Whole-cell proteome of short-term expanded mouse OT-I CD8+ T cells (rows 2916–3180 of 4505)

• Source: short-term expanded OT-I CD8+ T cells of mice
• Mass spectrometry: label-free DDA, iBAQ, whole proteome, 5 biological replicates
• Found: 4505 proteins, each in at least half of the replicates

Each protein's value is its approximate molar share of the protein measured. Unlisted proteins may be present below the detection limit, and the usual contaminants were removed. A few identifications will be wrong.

rank,gene,accession,amount (ppm),seen_in
2916,Phf8,Q80TJ7,11,5/5
2917,Rassf5,Q5EBH1,10,5/5
2918,Naa20,P61600,10,5/5
2919,Pusl1,A2ADA5,10,5/5
2920,Rbm34,Q8C5L7,10,5/5
2921,Cnot10,Q8BH15,10,5/5
2922,Csnk1d/Csnk1e,Q9DC28,10,5/5
2923,Sumf2,Q8BPG6,10,5/5
2924,Agpat3,Q9D517,10,5/5
2925,Sell,P18337,10,5/5
2926,Acy1,Q99JW2,10,5/5
2927,Mtpap,Q9D0D3,10,5/5
2928,Pum1,Q80U78,10,5/5
2929,Lclat1,Q3UN02,10,5/5
2930,Huwe1,Q7TMY8,10,5/5
2931,Mmut,P16332,10,5/5
2932,Arrdc1,Q99KN1,10,5/5
2933,Akt1,P31750,10,5/5
2934,Ppp2r5c,Q60996,10,5/5
2935,Map4k4,P97820,10,5/5
2936,Tnfaip8,Q921Z5,10,5/5
2937,Mtx2,O88441,10,5/5
2938,Dcun1d5,Q9CXV9,10,5/5
2939,Ampd2,Q9DBT5,10,5/5
2940,Ctc1,Q5SUQ9,10,5/5
2941,Aven,Q9D9K3,10,5/5
2942,Gss,P51855,10,5/5
2943,Tex30,Q3TUU5,10,5/5
2944,Xrn1,P97789,10,5/5
2945,Akr1e2,Q9DCT1,10,4/5
2946,Myh4/Myh8,Q5SX39,10,5/5
2947,Irf3,P70671,10,5/5
2948,Napg,Q9CWZ7,10,5/5
2949,Sbno1,Q689Z5,10,5/5
2950,Sgpl1,Q8R0X7,10,5/5
2951,Ado,Q6PDY2,10,5/5
2952,Cdc23,Q8BGZ4,10,5/5
2953,Malt1,Q2TBA3,10,5/5
2954,Gbp9,Q6PG83,10,5/5
2955,Tigar,Q8BZA9,10,5/5
2956,Plk1,Q07832,10,5/5
2957,Ddx54,Q8K4L0,10,5/5
2958,Wipi2,Q80W47,10,5/5
2959,Il2ra,P01590,10,5/5
2960,Rraga/Rragb,Q80X95,10,5/5
2961,Cox15,Q8BJ03,10,5/5
2962,Dhx38,Q80X98,10,5/5
2963,Tmem126a,Q9D8Y1,9.9,5/5
2964,Slc28a2,O88627,9.9,5/5
2965,Anapc1,P53995,9.9,5/5
2966,Golga2,Q921M4,9.9,5/5
2967,Noc4l,Q8BHY2,9.9,5/5
2968,Polb,Q8K409,9.9,5/5
2969,Gale,Q8R059,9.9,5/5
2970,Ythdf3,Q8BYK6,9.9,5/5
2971,Wdr4,Q9EP82,9.9,5/5
2972,Msto1,Q2YDW2,9.9,5/5
2973,Lamtor2,Q9JHS3,9.9,5/5
2974,Vrk2,Q8BN21,9.8,5/5
2975,Baz1a,O88379,9.8,5/5
2976,Golph3,Q9CRA5,9.8,5/5
2977,Prune1,Q8BIW1,9.8,5/5
2978,Rfx1,P48377,9.8,5/5
2979,Pals2,Q9JLB0,9.8,5/5
2980,Gcdh,Q60759,9.8,5/5
2981,Orc2,Q60862,9.8,5/5
2982,Thap11,Q9JJD0,9.8,5/5
2983,Tprg1l,Q9DBS2,9.8,5/5
2984,Ppp1r10,Q80W00,9.8,5/5
2985,Glg1,Q61543,9.8,5/5
2986,Crot,Q9DC50,9.7,5/5
2987,Vhl,P40338,9.7,5/5
2988,Sdf4,Q61112,9.7,5/5
2989,Nol10,Q5RJG1,9.7,5/5
2990,QNG1,G3X8U3,9.7,5/5
2991,Brox,Q8K2Q7,9.7,5/5
2992,Hirip3,Q8BLH7,9.7,5/5
2993,Ube2q1,Q7TSS2,9.7,5/5
2994,Cbr4,Q91VT4,9.6,5/5
2995,Cdk5,P49615,9.6,5/5
2996,EG622147,Q811N6,9.6,5/5
2997,Atg16l1,Q8C0J2,9.6,5/5
2998,Eps15,P42567,9.6,5/5
2999,Phax,Q9JJT9,9.6,5/5
3000,Timm29,Q8BGX2,9.6,5/5
3001,Elac2,Q80Y81,9.6,5/5
3002,Arhgap15,Q811M1,9.5,5/5
3003,Bag1,Q60739,9.5,5/5
3004,Gba1,P17439,9.5,5/5
3005,Gga1,Q8R0H9,9.5,5/5
3006,Afg2a,Q3UMC0,9.5,5/5
3007,Atad2,Q8CDM1,9.5,5/5
3008,Stub1,Q9WUD1,9.5,5/5
3009,Dok1,P97465,9.5,5/5
3010,Gmip,Q6PGG2,9.5,5/5
3011,Copg2,Q9QXK3,9.5,5/5
3012,Ap3d1,O54774,9.5,5/5
3013,Dph5,Q9CWQ0,9.5,5/5
3014,E2f4,Q8R0K9,9.4,5/5
3015,Gimap8,Q75N62,9.4,5/5
3016,Rprd2,Q6NXI6,9.4,5/5
3017,Taf7l2,Q3V063,9.4,5/5
3018,Vac14,Q80WQ2,9.4,5/5
3019,Shcbp1,Q9Z179,9.3,5/5
3020,Chp1,P61022,9.3,5/5
3021,Abcf3,Q8K268,9.3,5/5
3022,Atp6ap1,Q9R1Q9,9.3,5/5
3023,Lig3,P97386,9.3,5/5
3024,Clptm1,Q8VBZ3,9.3,5/5
3025,Trim33,Q99PP7,9.3,5/5
3026,Rbms1,Q91W59,9.3,5/5
3027,Dcaf8,Q8N7N5,9.3,5/5
3028,Etnk1,Q9D4V0,9.2,5/5
3029,Mrpl20,Q9CQL4,9.2,5/5
3030,Aldh1b1,Q9CZS1,9.2,5/5
3031,Spout1,Q3UHX9,9.2,5/5
3032,Itsn2,Q9Z0R6,9.2,5/5
3033,Cnot8,Q9D8X5,9.2,5/5
3034,IntS13,Q8QZV7,9.2,5/5
3035,Ints5,Q8CHT3,9.2,5/5
3036,Ugcg,O88693,9.2,5/5
3037,Tp53rkb,Q99PW4,9.1,5/5
3038,Hjurp,Q6PG16,9.1,5/5
3039,2310022A10Rik,Q8R3Y5,9.1,5/5
3040,Cirbp,P60824,9.1,5/5
3041,Clasp2,Q8BRT1,9.1,5/5
3042,Nrbp1,Q99J45,9.1,5/5
3043,Prorsd1,Q9D820,9.1,5/5
3044,Ctdp1,Q7TSG2,9.1,5/5
3045,Tbce,Q8CIV8,9.1,5/5
3046,Bpnt1,Q9Z0S1,9.1,5/5
3047,Abr,Q5SSL4,9,5/5
3048,Racgap1,Q9WVM1,9,5/5
3049,Rrad,O88667,9,5/5
3050,Mrps18b,Q99N84,9,5/5
3051,Sephs2,P97364,9,5/5
3052,Eif4a2,P10630,9,5/5
3053,Ubqln4,Q99NB8,9,5/5
3054,Hgs,Q99LI8,8.9,5/5
3055,Raf1/Braf,Q99N57,8.9,5/5
3056,Supv3l1,Q80YD1,8.9,5/5
3057,Tm9sf4,Q8BH24,8.9,5/5
3058,Il2rb,P16297,8.9,5/5
3059,Ezh2,Q61188,8.9,5/5
3060,Fbxo3,Q9DC63,8.9,5/5
3061,Naglu,O88325,8.8,5/5
3062,Pon2,Q62086,8.8,5/5
3063,Agpat1,O35083,8.8,4/5
3064,Commd6,Q3V4B5,8.8,5/5
3065,Chek1,O35280,8.8,5/5
3066,Otulin,Q3UCV8,8.8,5/5
3067,Sipa1,P46062,8.8,5/5
3068,Polr1d,Q9D1M1,8.8,5/5
3069,Actr5,Q80US4,8.7,5/5
3070,Mgat1,P27808,8.7,5/5
3071,Sharpin,Q91WA6,8.7,5/5
3072,Mapre2,Q8R001,8.7,5/5
3073,Med27,Q9DB40,8.7,5/5
3074,Exoc7,O35250,8.7,5/5
3075,Pdlim5,Q8CI51,8.7,5/5
3076,Ncor1,E9Q2B2,8.7,5/5
3077,Vcpip1,Q8CDG3,8.7,5/5
3078,Gps2,Q921N8,8.7,5/5
3079,Gprin3,Q8BWS5,8.7,5/5
3080,Dhx37,Q6NZL1,8.6,5/5
3081,Suox,Q8R086,8.6,5/5
3082,DSCC1,Q14AI0,8.6,5/5
3083,Hrh1,P70174,8.6,5/5
3084,Nop53,Q8BK35,8.6,5/5
3085,Scarb2,O35114,8.6,5/5
3086,Hacd3,Q8K2C9,8.6,5/5
3087,Dennd2d,Q91VV4,8.6,5/5
3088,F8a1,Q00558,8.6,5/5
3089,Chtf18,Q8BIW9,8.5,5/5
3090,Nanp,Q9CPT3,8.5,5/5
3091,Abt1,Q9QYL7,8.5,5/5
3092,Hectd3,Q3U487,8.5,5/5
3093,Aga,Q64191,8.5,5/5
3094,Trim25,Q61510,8.5,5/5
3095,Znf143/Znf76,O70230,8.5,5/5
3096,Rbm5,Q91YE7,8.5,5/5
3097,Ube4b,Q9ES00,8.5,5/5
3098,Bag2,Q91YN9,8.5,4/5
3099,Ylpm1,Q9R0I7,8.4,5/5
3100,Yju2,Q9D6J3,8.4,5/5
3101,Zwilch,Q8R060,8.4,5/5
3102,Abcb1b/Abcb1a,P06795,8.4,5/5
3103,Akap13,E9Q394,8.4,5/5
3104,Fkbp15,Q6P9Q6,8.4,5/5
3105,Lztfl1,Q9JHQ5,8.4,5/5
3106,Hdhd2,Q3UGR5,8.4,5/5
3107,Usp47,Q8BY87,8.4,5/5
3108,Cul5,Q9D5V5,8.3,5/5
3109,Atg5,Q99J83,8.3,5/5
3110,Pip4k2a,O70172,8.3,5/5
3111,Gsk3b,Q9WV60,8.3,5/5
3112,Rbbp6,P97868,8.3,5/5
3113,Ints12,Q9D168,8.3,5/5
3114,Ripk1,Q60855,8.3,5/5
3115,Crmp1,P97427,8.3,5/5
3116,Sirt7,Q8BKJ9,8.3,5/5
3117,Tgfb1,P04202,8.2,5/5
3118,Ranbp9,P69566,8.2,5/5
3119,Acsf3,Q3URE1,8.2,5/5
3120,Oxr1,Q4KMM3,8.2,4/5
3121,Naa35,Q6PHQ8,8.2,5/5
3122,Dhx30,Q99PU8,8.2,5/5
3123,Wdr76,A6PWY4,8.2,5/5
3124,Trim21,Q62191,8.2,5/5
3125,Tars2,Q3UQ84,8.2,5/5
3126,Csnk1g1/Csnk1g2/Csnk1g3,Q8BTH8,8.2,5/5
3127,Prkag1,O54950,8.2,5/5
3128,Man2b2,O54782,8.2,5/5
3129,Pum2,Q80U58,8.2,5/5
3130,Eml2,Q7TNG5,8.2,5/5
3131,Atp13a1,Q9EPE9,8.1,5/5
3132,Ppp2r5e,Q61151,8.1,5/5
3133,Rabepk,Q8VCH5,8.1,5/5
3134,Wdr77,Q99J09,8.1,5/5
3135,Foxo1,Q9R1E0,8.1,5/5
3136,Jakmip1,Q8BVL9,8.1,5/5
3137,Mrps24,Q9CQV5,8.1,5/5
3138,Ttc4,Q8R3H9,8.1,5/5
3139,Ttc5,Q99LG4,8.1,5/5
3140,Dnttip1,Q99LB0,8.1,5/5
3141,Mrpl19,Q9D338,8.1,5/5
3142,Skic2,Q6NZR5,8.1,5/5
3143,Ovca2,Q9D7E3,8.1,3/5
3144,Ppp4c,P97470,8.1,5/5
3145,Casp2,P29594,8.1,5/5
3146,Nudt3,Q9JI46,8,5/5
3147,Rpp38,Q80UU2,8,5/5
3148,Taf8,Q9EQH4,8,5/5
3149,Pcbd2,Q9CZL5,8,5/5
3150,Utp25,Q8BTT6,8,5/5
3151,Ugp2,Q91ZJ5,8,5/5
3152,Nfatc1,O88942,8,5/5
3153,Ecsit,Q9QZH6,8,5/5
3154,Ints3,Q7TPD0,8,5/5
3155,Atrx,Q61687,8,5/5
3156,Pus7l,Q8CE46,8,5/5
3157,Thoc7,Q7TMY4,7.9,5/5
3158,Galns,Q571E4,7.9,5/5
3159,Sirt2,Q8VDQ8,7.9,5/5
3160,Amdhd2,Q8JZV7,7.9,5/5
3161,Gvin3,Q3TBC0,7.9,5/5
3162,Sike1,Q9CPR7,7.9,5/5
3163,Npc1,O35604,7.9,5/5
3164,Wiz,O88286,7.9,5/5
3165,Irf2bpl,Q8K3X4,7.9,5/5
3166,Cetn3,O35648,7.8,5/5
3167,Pdcl,Q9DBX2,7.8,5/5
3168,Prkab1,Q9R078,7.8,4/5
3169,Slc29a1,Q9JIM1,7.8,5/5
3170,Tubgcp2,Q921G8,7.8,5/5
3171,Ermp1,Q3UVK0,7.8,5/5
3172,Anapc7,Q9WVM3,7.8,5/5
3173,Dbr1,Q923B1,7.8,5/5
3174,Riok3,Q9DBU3,7.8,5/5
3175,Pold4,Q9CWP8,7.8,5/5
3176,Q80X32,Q80X32,7.8,5/5
3177,Ptgr2,Q8VDQ1,7.7,5/5
3178,Myo1c,Q9WTI7,7.7,5/5
3179,Zmiz2,Q8CIE2,7.7,5/5
3180,Ube2a,Q9Z255,7.7,3/5